PF3D7_0707600 Mediator of RNA polymerase II transcription subunit 10, putative in Plasmodium falciparum

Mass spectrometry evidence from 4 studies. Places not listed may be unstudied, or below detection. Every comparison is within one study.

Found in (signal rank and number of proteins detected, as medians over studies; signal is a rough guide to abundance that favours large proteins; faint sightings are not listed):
• cultured cells (Plasmodium falciparum with Homo sapiens); rank 1200 of 2600 (1 study)
• gametocytes; rank 1800 of 4300 (1 study)
• asexual blood stage (Plasmodium falciparum with Homo sapiens); rank 2600 of 5900 (1 study)
• cultured cells; rank 2200 of 3900 (2 studies, 2100 to 2300)